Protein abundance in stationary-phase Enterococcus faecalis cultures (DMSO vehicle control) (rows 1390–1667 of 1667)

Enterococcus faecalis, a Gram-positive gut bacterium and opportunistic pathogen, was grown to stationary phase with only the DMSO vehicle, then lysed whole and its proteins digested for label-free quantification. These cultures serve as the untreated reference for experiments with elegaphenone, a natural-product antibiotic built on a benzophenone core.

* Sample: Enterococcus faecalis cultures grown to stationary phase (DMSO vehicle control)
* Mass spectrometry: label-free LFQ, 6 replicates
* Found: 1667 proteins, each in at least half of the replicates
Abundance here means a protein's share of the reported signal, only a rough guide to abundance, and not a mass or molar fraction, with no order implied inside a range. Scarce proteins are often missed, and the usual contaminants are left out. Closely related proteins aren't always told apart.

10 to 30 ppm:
{"symbol": "EF_0101", "name": "Hydrolase, alpha/beta hydrolase fold family"}
{"symbol": "EF_0115", "name": "Endoribonuclease L-PSP, putative"}
{"symbol": "EF_0172", "name": "Sugar-binding transcriptional regulator, LacI family"}
{"symbol": "EF_0305", "name": "IrrE N-terminal-like domain-containing protein"}
{"symbol": "EF_0338", "name": "Scaffold protein"}
{"symbol": "EF_0372", "name": "DNA-binding response regulator"}
{"symbol": "EF_0377", "name": "Ankyrin repeat family protein"}
{"symbol": "EF_0461", "name": "PTS system, IIA component"}
{"symbol": "EF_0469", "name": "TPM domain-containing protein"}
{"symbol": "EF_0584", "name": "ABC transporter, ATP-binding/permease protein"}
{"symbol": "EF_0608", "name": "N-acetyltransferase"}
{"symbol": "EF_0647", "name": "HTH hxlR-type domain-containing protein"}
{"symbol": "EF_0656", "name": "Glyoxalase family protein"}
{"symbol": "EF_0659", "name": "Phage SPO1 DNA polymerase-related protein, putative"}
{"symbol": "EF_0827", "name": "Oxidoreductase, Gfo/Idh/MocA family"}
{"symbol": "EF_0859", "name": "Cation efflux family protein"}
{"symbol": "EF_0882", "name": "Replication initiation and membrane attachment protein DnaB, putative"}
{"symbol": "EF_0944", "name": "Extracellular protein, putative"}
{"symbol": "EF_0954", "name": "Sugar-binding transcriptional regulator, LacI family"}
{"symbol": "EF_0957", "name": "Glycosyl hydrolase, family 65"}
{"symbol": "EF_0958", "name": "PTS system, IIABC components"}
{"symbol": "EF_1018", "name": "PTS system, IIA component"}
{"symbol": "EF_1099", "name": "Collagen adhesin protein"}
{"symbol": "EF_1141", "name": "MutT/nudix family protein"}
{"symbol": "EF_1166", "name": "YitT family protein"}
{"symbol": "EF_1173", "name": "N-acetylglucosaminyldiphosphoundecaprenol N-acetyl-beta-D-mannosaminyltransferase"}
{"symbol": "EF_1186", "name": "Ser/Thr protein phosphatase family protein"}
{"symbol": "EF_1248", "name": "Na+-transporting malonate decarboxylase, carboxybiotin decarboxylase subunit, madB"}
{"symbol": "EF_1296", "name": "Acetyltransferase, GNAT family"}
{"symbol": "EF_1599", "name": "TPR domain transcriptional regulator, Cro/CI family"}
{"symbol": "EF_1672", "name": "Permease protein, putative"}
{"symbol": "EF_1675", "name": "ABC transporter, ATP-binding protein"}
{"symbol": "EF_1678", "name": "Signal peptidase I"}
{"symbol": "EF_1701", "name": "UPF0122 protein EF_1701"}
{"symbol": "EF_1709", "name": "Sugar-binding transcriptional regulator, GntR family"}
{"symbol": "EF_1966", "name": "YitT family protein"}
{"symbol": "EF_2036", "name": "DUF1508 domain-containing protein"}
{"symbol": "EF_2075", "name": "ABC transporter, permease protein"}
{"symbol": "EF_2086", "name": "Endolysin"}
{"symbol": "EF_2099", "name": "Uncharacterized protein"}
{"symbol": "EF_2218", "name": "DNA-binding response regulator, AraC family"}
{"symbol": "EF_2225", "name": "Transcriptional regulator, MerR family"}
{"symbol": "EF_2304", "name": "Transcriptional regulator, Cro/CI family"}
{"symbol": "EF_2479", "name": "TPM domain-containing protein"}
{"symbol": "EF_2546", "name": "Site-specific recombinase, phage integrase family"}
{"symbol": "EF_2692", "name": "Methyltransferase small domain-containing protein"}
{"symbol": "EF_2913", "name": "Uncharacterized protein"}
{"symbol": "EF_2958", "name": "Transcriptional regulator, LysR family"}
{"symbol": "EF_2964", "name": "Putative transport protein, SgaT family"}
{"symbol": "EF_3034", "name": "Transcriptional regulator, GntR family"}
{"symbol": "EF_3060", "name": "Secreted lipase, putative"}
{"symbol": "EF_3079", "name": "Acetyltransferase, GNAT family"}
{"symbol": "EF_3104", "name": "ABC transporter, ATP-binding protein"}
{"symbol": "EF_3235", "name": "Gluconate kinase, putative"}
{"symbol": "EF_A0067", "name": "PTS system, IIABC components"}
{"symbol": "gct", "name": "Glycerol-3-phosphate cytidylyltransferase"}
{"symbol": "kdpD", "name": "Sensor histidine kinase KdpD"}
{"symbol": "lplA-1", "name": "Lipoate--protein ligase"}
{"symbol": "lytT", "name": "Sensory transduction protein LytT"}
{"symbol": "menH", "name": "Putative 2-succinyl-6-hydroxy-2,4-cyclohexadiene-1-carboxylate synthase"}
{"symbol": "mutY", "name": "Adenine DNA glycosylase"}
{"symbol": "nnrD", "name": "ADP-dependent (S)-NAD(P)H-hydrate dehydratase"}
{"symbol": "prgN", "name": "Replication control protein PrgN"}
{"symbol": "prmC", "name": "Release factor glutamine methyltransferase"}
{"symbol": "ptb", "name": "Branched-chain phosphotransacylase"}
{"symbol": "repE", "name": "RepE protein"}
{"symbol": "scpA", "name": "Segregation and condensation protein A"}

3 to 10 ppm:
{"gene": "aroD", "protein_name": "3-dehydroquinate dehydratase"}
{"gene": "brnQ", "protein_name": "Branched-chain amino acid transport system carrier protein"}
{"gene": "ebsA", "protein_name": "Protein EbsA"}
{"gene": "EF_0095", "protein_name": "Lipoprotein, putative"}
{"gene": "EF_0113", "protein_name": "Uncharacterized protein"}
{"gene": "EF_0117", "protein_name": "Transcriptional regulator, GntR family"}
{"gene": "EF_0126", "protein_name": "Uncharacterized protein"}
{"gene": "EF_0132", "protein_name": "DUF961 domain-containing protein"}
{"gene": "EF_0252", "protein_name": "N-acetylmuramoyl-L-alanine amidase, family 4"}
{"gene": "EF_0273", "protein_name": "Phosphoglycerate mutase family protein"}
{"gene": "EF_0293", "protein_name": "Phosphosugar-binding transcriptional regulator, putative"}
{"gene": "EF_0303", "protein_name": "Phage integrase"}
{"gene": "EF_0351", "protein_name": "Structural protein, putative"}
{"gene": "EF_0363", "protein_name": "Mutator family transposase"}
{"gene": "EF_0408", "protein_name": "PTS system, IIA component"}
{"gene": "EF_0426", "protein_name": "Gluconate 5-dehydrogenase, putative"}
{"gene": "EF_0457", "protein_name": "PTS system, IIB component"}
{"gene": "EF_0458", "protein_name": "Phosphosugar-binding transcriptional regulator, putative"}
{"gene": "EF_0543", "protein_name": "Membrane protein, putative"}
{"gene": "EF_0545", "protein_name": "Uncharacterized protein"}
{"gene": "EF_0548", "protein_name": "Pyridine nucleotide-disulfide oxidoreductase"}
{"gene": "EF_0554", "protein_name": "PTS system, IIB component"}
{"gene": "EF_0583", "protein_name": "ABC transporter, ATP-binding protein/permease protein"}
{"gene": "EF_0689", "protein_name": "Membrane protein, putative"}
{"gene": "EF_0690", "protein_name": "Aminoglycoside phosphotransferase domain-containing protein"}
{"gene": "EF_0746", "protein_name": "Penicillin-binding protein, putative"}
{"gene": "EF_0758", "protein_name": "Cadmium-translocating P-type ATPase"}
{"gene": "EF_0779", "protein_name": "Glycerophosphoryl diester phosphodiesterase family protein"}
{"gene": "EF_0783", "protein_name": "Acyltransferase, putative"}
{"gene": "EF_0787", "protein_name": "Transcriptional regulator, TetR family"}
{"gene": "EF_0791", "protein_name": "Transcriptional regulator, TetR family"}
{"gene": "EF_0793", "protein_name": "ABC transporter, ATP-binding protein"}
{"gene": "EF_0804", "protein_name": "Amino acid ABC transporter, amino acid-binding protein"}
{"gene": "EF_0806", "protein_name": "Amino acid ABC transporter, permease protein"}
{"gene": "EF_0830", "protein_name": "Uncharacterized protein"}
{"gene": "EF_0852", "protein_name": "M protein repeat protein"}
{"gene": "EF_0887", "protein_name": "Glycosyl transferase, group 2 family protein"}
{"gene": "EF_0889", "protein_name": "Diguanylate cyclase"}
{"gene": "EF_0899", "protein_name": "Post-transcriptional regulator"}
{"gene": "EF_0923", "protein_name": "Transcriptional regulator, LysR family"}
{"gene": "EF_0946", "protein_name": "Tubby C 2 family protein"}
{"gene": "EF_0960", "protein_name": "Endonuclease/exonuclease/phosphatase family protein"}
{"gene": "EF_0963", "protein_name": "Uncharacterized protein"}
{"gene": "EF_1020", "protein_name": "Glycosyl hydrolase, family 1"}
{"gene": "EF_1030", "protein_name": "Endonuclease/exonuclease/phosphatase family protein"}
{"gene": "EF_1033", "protein_name": "6-aminohexanoate-cyclic-dimer hydrolase, putative"}
{"gene": "EF_1037", "protein_name": "Aminotransferase"}
{"gene": "EF_1073", "protein_name": "AAA family ATPase"}
{"gene": "EF_1082", "protein_name": "Uncharacterized protein"}
{"gene": "EF_1084", "protein_name": "Universal stress protein"}
{"gene": "EF_1089", "protein_name": "DUF805 domain-containing protein"}
{"gene": "EF_1092", "protein_name": "Cell wall surface anchor family protein"}
{"gene": "EF_1097", "protein_name": "Streptococcin A-M57"}
{"gene": "EF_1101", "protein_name": "Methyltransferase domain-containing protein"}
{"gene": "EF_1132", "protein_name": "CBS domain protein"}
{"gene": "EF_1134", "protein_name": "N-acetyldiaminopimelate deacetylase"}
{"gene": "EF_1150", "protein_name": "UPF0398 protein EF_1150"}
{"gene": "EF_1199", "protein_name": "TIGR03943 family protein"}
{"gene": "EF_1234", "protein_name": "ABC transporter, substrate-binding protein, putative"}
{"gene": "EF_1240", "protein_name": "Sugar-binding transcriptional regulator, LacI family"}
{"gene": "EF_1254", "protein_name": "ABC transporter, permease protein"}
{"gene": "EF_1285", "protein_name": "Major tail protein"}
{"gene": "EF_1297", "protein_name": "Transcriptional regulator, PadR family"}
{"gene": "EF_1303", "protein_name": "Transcriptional regulator, LysR family"}
{"gene": "EF_1320", "protein_name": "ABC transporter, ATP-binding protein"}
{"gene": "EF_1326", "protein_name": "Transcriptional regulator, TetR family"}
{"gene": "EF_1342", "protein_name": "Transcriptional regulator, Mar family"}
{"gene": "EF_1347", "protein_name": "Glycosyl hydrolase, family 13"}
{"gene": "EF_1348", "protein_name": "Glucan 1,6-alpha-glucosidase, putative"}
{"gene": "EF_1369", "protein_name": "Transcriptional regulator, Cro/CI family"}
{"gene": "EF_1371", "protein_name": "UPF0173 metal-dependent hydrolase EF_1371"}
{"gene": "EF_1376", "protein_name": "VanZ family protein"}
{"gene": "EF_1403", "protein_name": "CvpA family protein"}
{"gene": "EF_1418", "protein_name": "Uncharacterized protein"}
{"gene": "EF_1458", "protein_name": "Uncharacterized protein"}
{"gene": "EF_1509", "protein_name": "N-acetyltransferase domain-containing protein"}
{"gene": "EF_1554", "protein_name": "UPF0302 protein EF_1554"}
{"gene": "EF_1572", "protein_name": "DUF5673 domain-containing protein"}
{"gene": "EF_1573", "protein_name": "DUF479 domain-containing protein"}
{"gene": "EF_1587", "protein_name": "MutT/nudix family protein"}
{"gene": "EF_1589", "protein_name": "Acetyltransferase, GNAT family"}
{"gene": "EF_1595", "protein_name": "MutT/nudix family protein"}
{"gene": "EF_1609", "protein_name": "UPF0316 protein EF_1609"}
{"gene": "EF_1639", "protein_name": "Iron compound ABC transporter, ATP-binding protein"}
{"gene": "EF_1655", "protein_name": "2-dehydropantoate 2-reductase"}
{"gene": "EF_1669", "protein_name": "Glyoxylase family protein"}
{"gene": "EF_1670", "protein_name": "Phospholipase/carboxylesterase family protein"}
{"gene": "EF_1673", "protein_name": "ABC transporter, ATP-binding protein"}
{"gene": "EF_1676", "protein_name": "Transcriptional regulator, GntR family"}
{"gene": "EF_1698", "protein_name": "NADPH-dependent FMN reductase domain protein"}
{"gene": "EF_1699", "protein_name": "Transcriptional regulator, MerR family"}
{"gene": "EF_1702", "protein_name": "Uncharacterized protein"}
{"gene": "EF_1726", "protein_name": "Cold-shock domain family protein"}
{"gene": "EF_1732", "protein_name": "ABC transporter, ATP-binding/permease protein, MDR family"}
{"gene": "EF_1733", "protein_name": "ABC transporter, ATP-binding/permease protein, MDR family"}
{"gene": "EF_1750", "protein_name": "Endo/excinuclease amino terminal domain protein"}
{"gene": "EF_1752", "protein_name": "Phage shock protein PspC N-terminal domain-containing protein"}
{"gene": "EF_1768", "protein_name": "ABC transporter, ATP-binding protein"}
{"gene": "EF_1808", "protein_name": "AgaS protein"}
{"gene": "EF_1869", "protein_name": "Permease, putative"}
{"gene": "EF_1904", "protein_name": "Glycerophosphoryl diester phosphodiesterase family protein"}
{"gene": "EF_1926", "protein_name": "5-bromo-4-chloroindolyl phosphate hydrolysis protein"}
{"gene": "EF_1932", "protein_name": "Oxidoreductase, pyridine nucleotide-disulfide family"}
{"gene": "EF_1941", "protein_name": "PbsX family transcriptional regulator"}
{"gene": "EF_1947", "protein_name": "Uncharacterized protein"}
{"gene": "EF_1948", "protein_name": "YdhG-like domain-containing protein"}
{"gene": "EF_1980", "protein_name": "Uncharacterized protein"}
{"gene": "EF_2077", "protein_name": "ABC transporter, ATP-binding protein"}
{"gene": "EF_2080", "protein_name": "Lipoprotein"}
{"gene": "EF_2091", "protein_name": "Uncharacterized protein"}
{"gene": "EF_2100", "protein_name": "Bacterial Ig domain-containing protein"}
{"gene": "EF_2132", "protein_name": "RecT protein, putative"}
{"gene": "EF_2145", "protein_name": "Site-specific recombinase, phage integrase family"}
{"gene": "EF_2163", "protein_name": "Glycerophosphoryl diester phosphodiesterase, putative"}
{"gene": "EF_2166", "protein_name": "Membrane protein, putative"}
{"gene": "EF_2196", "protein_name": "Glycosyl transferase, group 2 family protein"}
{"gene": "EF_2224", "protein_name": "Cell wall surface anchor family protein"}
{"gene": "EF_2348", "protein_name": "Helicase HerA central domain-containing protein"}
{"gene": "EF_2428", "protein_name": "Transcriptional regulator, PadR family"}
{"gene": "EF_2435", "protein_name": "PTS system, IIBC components"}
{"gene": "EF_2455", "protein_name": "CAP-associated domain-containing protein"}
{"gene": "EF_2463", "protein_name": "Voltage-gated chloride channel family protein"}
{"gene": "EF_2470", "protein_name": "HD domain protein"}
{"gene": "EF_2629", "protein_name": "Uncharacterized protein"}
{"gene": "EF_2681", "protein_name": "Hydrolase, haloacid dehalogenase-like family"}
{"gene": "EF_2695", "protein_name": "DUF1510 family protein"}
{"gene": "EF_2751", "protein_name": "Permease protein, putative"}
{"gene": "EF_2791", "protein_name": "5-formyltetrahydrofolate cyclo-ligase"}
{"gene": "EF_2852", "protein_name": "Transcriptional regulator, Cro/CI family"}
{"gene": "EF_2940", "protein_name": "Uncharacterized protein"}
{"gene": "EF_2941", "protein_name": "Uncharacterized protein"}
{"gene": "EF_2947", "protein_name": "DUF3206 domain-containing protein"}
{"gene": "EF_2948", "protein_name": "DNA primase domain protein"}
{"gene": "EF_2987", "protein_name": "RND transporter"}
{"gene": "EF_2994", "protein_name": "Aminotransferase, class V"}
{"gene": "EF_3013", "protein_name": "Uncharacterized protein"}
{"gene": "EF_3022", "protein_name": "Sodium:dicarboxylate symporter family protein"}
{"gene": "EF_3099", "protein_name": "Transporter accessory protein, putative"}
{"gene": "EF_3107", "protein_name": "Peptide ABC transporter, permease protein"}
{"gene": "EF_3181", "protein_name": "Mga helix-turn-helix domain-containing protein"}
{"gene": "EF_3186", "protein_name": "WxL domain-containing protein"}
{"gene": "EF_3200", "protein_name": "ABC transporter, ATP-binding protein"}
{"gene": "EF_3201", "protein_name": "OsmC/Ohr family protein"}
{"gene": "EF_3221", "protein_name": "Transcriptional regulator, Cro/CI family"}
{"gene": "EF_3245", "protein_name": "Cell-envelope associated acid phosphatase"}
{"gene": "EF_3254", "protein_name": "1,4-dihydroxy-2-naphthoate octaprenyltransferase, putative"}
{"gene": "EF_3262", "protein_name": "Transcriptional regulator, PemK family"}
{"gene": "EF_3266", "protein_name": "Ham1 family protein, putative"}
{"gene": "EF_3275", "protein_name": "Hydantoinase/oxoprolinase"}
{"gene": "EF_3305", "protein_name": "PTS system, sorbitol-specific IIA component"}
{"gene": "EF_B0042", "protein_name": "PcfR"}
{"gene": "EF_C0010", "protein_name": "PcfZ"}
{"gene": "galE-2", "protein_name": "UDP-glucose 4-epimerase"}
{"gene": "gmk-1", "protein_name": "Guanylate kinase"}
{"gene": "kdpC", "protein_name": "Potassium-transporting ATPase KdpC subunit"}
{"gene": "lacD2", "protein_name": "Tagatose 1,6-diphosphate aldolase 2"}
{"gene": "ldh2", "protein_name": "L-lactate dehydrogenase 2"}
{"gene": "menC", "protein_name": "o-succinylbenzoate synthase"}
{"gene": "mntH", "protein_name": "Divalent metal cation transporter MntH"}
{"gene": "mprF", "protein_name": "Phosphatidylglycerol lysyltransferase"}
{"gene": "mtlD", "protein_name": "Mannitol-1-phosphate 5-dehydrogenase"}
{"gene": "murQ2", "protein_name": "N-acetylmuramic acid 6-phosphate etherase 2"}
{"gene": "nrdI", "protein_name": "NrdI protein"}
{"gene": "ogt", "protein_name": "Methylated-DNA--protein-cysteine S-methyltransferase"}
{"gene": "phrB", "protein_name": "Deoxyribodipyrimidine photolyase"}
{"gene": "ppdK", "protein_name": "Pyruvate, phosphate dikinase"}
{"gene": "rbsD", "protein_name": "D-ribose pyranase"}
{"gene": "recO", "protein_name": "DNA repair protein RecO"}
{"gene": "recQ-1", "protein_name": "ATP-dependent DNA helicase RecQ"}
{"gene": "rpmF3", "protein_name": "Large ribosomal subunit protein bL32C"}
{"gene": "serS1", "protein_name": "Serine--tRNA ligase 1"}
{"gene": "vanSB", "protein_name": "Sensor protein VanSB"}
{"gene": "xerD", "protein_name": "Tyrosine recombinase XerD"}

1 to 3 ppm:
{"gene": "EF_0034", "name": "ClbS/DfsB family four-helix bundle protein"}
{"gene": "EF_0111", "name": "Oxidoreductase, zinc-binding"}
{"gene": "EF_0133", "name": "DUF961 domain-containing protein"}
{"gene": "EF_0258", "name": "Polysaccharide biosynthesis family protein"}
{"gene": "EF_0275", "name": "Ada regulatory protein, putative"}
{"gene": "EF_0382", "name": "PucR family transcriptional regulator"}
{"gene": "EF_0390", "name": "N-acyl-D-amino-acid deacylase family protein"}
{"gene": "EF_0406", "name": "PTS system, IIBC component"}
{"gene": "EF_0609", "name": "Phosphoadenosine phosphosulphate reductase domain-containing protein"}
{"gene": "EF_0702", "name": "DUF3290 domain-containing protein"}
{"gene": "EF_0747", "name": "DUF1003 domain-containing protein"}
{"gene": "EF_0811", "name": "Carbohydrate-binding protein"}
{"gene": "EF_1174", "name": "Uncharacterized protein"}
{"gene": "EF_1336", "name": "Response regulator"}
{"gene": "EF_1451", "name": "Uncharacterized protein"}
{"gene": "EF_1518", "name": "CwlT-like lysozyme domain-containing protein"}
{"gene": "EF_1542", "name": "Zinc ribbon domain-containing protein"}
{"gene": "EF_1555", "name": "YitT family protein"}
{"gene": "EF_1590", "name": "Protease synthase and sporulation negative regulatory protein pai 1, putative"}
{"gene": "EF_1623", "name": "Microcompartment protein"}
{"gene": "EF_1695", "name": "Acetyltransferase, GNAT family"}
{"gene": "EF_1826", "name": "Alcohol dehydrogenase, zinc-containing"}
{"gene": "EF_2098", "name": "Uncharacterized protein"}
{"gene": "EF_2222", "name": "ABC transporter, permease protein"}
{"gene": "EF_2254", "name": "WxL domain-containing protein"}
{"gene": "EF_2484", "name": "Diphthamide synthase domain-containing protein"}
{"gene": "EF_2540", "name": "DUF961 domain-containing protein"}
{"gene": "EF_2547", "name": "DUF2187 domain-containing protein"}
{"gene": "EF_2743", "name": "DUF975 family protein"}
{"gene": "EF_2939", "name": "Cold-shock domain family protein"}
{"gene": "EF_3117", "name": "Thiamine pyrophosphokinase family protein"}
{"gene": "EF_3276", "name": "DUF917 domain-containing protein"}
{"gene": "EF_A0012", "name": "Replication protein"}
{"gene": "EF_A0060", "name": "Acetyltransferase, GNAT family"}
{"gene": "galT", "name": "Galactose-1-phosphate uridylyltransferase"}

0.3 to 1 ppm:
{"gene": "EF_1411", "description": "Glycosyl hydrolase, family 4"}
{"gene": "EF_2105", "description": "Uncharacterized protein"}
{"gene": "EF_2525", "description": "Cell wall surface anchor family protein"}